== Amuc_1033, Sulfatase, Akkermansia muciniphila ==

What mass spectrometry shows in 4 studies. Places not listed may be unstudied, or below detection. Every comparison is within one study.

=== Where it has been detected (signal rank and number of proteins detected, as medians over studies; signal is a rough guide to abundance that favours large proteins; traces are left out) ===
• cultured cells | rank 380 of 1100 (2 studies, 370 to 400)
• feces (Mus musculus with Bacteroides caecimuris with Akkermansia muciniphila) | rank 1700 of 3900 (1 study)

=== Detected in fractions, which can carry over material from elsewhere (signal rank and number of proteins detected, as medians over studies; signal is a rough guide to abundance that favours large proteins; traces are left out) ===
• cultured cells, EV-free supernatant | rank 300 of 1000 (1 study)

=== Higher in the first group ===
• feces of gnotobiotic mice colonized with Bacteroides caecimuris; added Akkermansia muciniphila vs Bacteroides caecimuris alone, in control mice: quantified only in wild type, +Akkermansia (n=6)
• feces of gnotobiotic mice colonized with Bacteroides caecimuris; added Akkermansia muciniphila vs Bacteroides caecimuris alone, in Hsp60-deleted mice: quantified only in Hsp60 deletion, +Akkermansia (n=6)

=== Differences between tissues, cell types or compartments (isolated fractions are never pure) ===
• secreted fractions of Akkermansia muciniphila culture medium; extracellular vesicles vs EV-free supernatant: 14× lower (n=3)